Kinases captured by the XO44 probe in human HEK293T cells compared with no-probe controls

XO44 is a clickable chemical probe built on a promiscuous kinase inhibitor scaffold. It forms a covalent bond with a conserved lysine in the ATP-binding pocket of kinases. Live HEK293T cells were treated with XO44 or with vehicle alone. Labelled proteins were then clicked to biotin-azide, enriched on streptavidin beads and identified by label-free mass spectrometry, so this comparison shows which proteins the probe captures above background.

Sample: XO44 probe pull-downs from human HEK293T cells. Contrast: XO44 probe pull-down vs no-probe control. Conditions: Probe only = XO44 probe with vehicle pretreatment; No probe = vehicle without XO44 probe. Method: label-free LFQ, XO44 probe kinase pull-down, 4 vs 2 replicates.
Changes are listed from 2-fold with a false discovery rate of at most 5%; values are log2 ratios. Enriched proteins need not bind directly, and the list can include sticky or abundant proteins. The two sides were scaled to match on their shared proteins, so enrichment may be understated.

Of 92 proteins tested, 55 were enriched.

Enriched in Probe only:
- CDK1: +7.5
- AURKB: +7.2
- PFKL: +6.1
- PRKAA2: +5.4
- STK26: +5.3
- CDK12: +5.1
- TBK1: +3.9
- AURKA: +3.9
- RPS6KA3: +3.8
- YES1: +3.7
- MAP3K4: +3.3
- CDK16: +2.9
- MAP3K7: +2.9
- MARK2: +2.3
- STK4: +2.1
- PAK2: +1.9
- MAPK1: +1.9
- STK36: +1.7
- PRKACA: +1.7
- NEK1: +1.6
- STK11: +1.5
- CAMKK2: +1.4
- RIPK1: +1.4

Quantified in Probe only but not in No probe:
- CDK2: 4/4 replicates
- PRKAA1: 4/4 replicates
- LYN: 4/4 replicates
- MAP4K5: 4/4 replicates
- MASTL: 4/4 replicates
- SRC: 4/4 replicates
- STK35: 4/4 replicates
- MAST2: 4/4 replicates
- LIMK2: 4/4 replicates
- MAP2K1: 4/4 replicates
- LATS1: 4/4 replicates
- TYRO3: 4/4 replicates
- TLK1: 4/4 replicates
- SLK: 4/4 replicates
- DSTYK: 4/4 replicates
- CLK4: 4/4 replicates
- MAPK9: 4/4 replicates
- DYRK1A: 4/4 replicates
- STK38L: 4/4 replicates
- CDK17: 4/4 replicates
- MAP4K4: 4/4 replicates
- PFKM: 4/4 replicates
- MERTK: 4/4 replicates
- BRSK1: 4/4 replicates
- ULK3: 4/4 replicates
- IRAK4: 4/4 replicates
- MAP4K3: 4/4 replicates
- GSK3B: 4/4 replicates
- MAPK14: 4/4 replicates
- CILK1: 4/4 replicates
- CDK18: 4/4 replicates
- CDKL5: 4/4 replicates

Enrichment is strongest for the cell-cycle kinases CDK1 and Aurora kinase B, followed by PFKL, the AMPK catalytic subunit PRKAA2 and the STE20-family kinase STK26. Phosphofructokinase isoforms are also enriched; these metabolic enzymes bind ATP but are not protein kinases.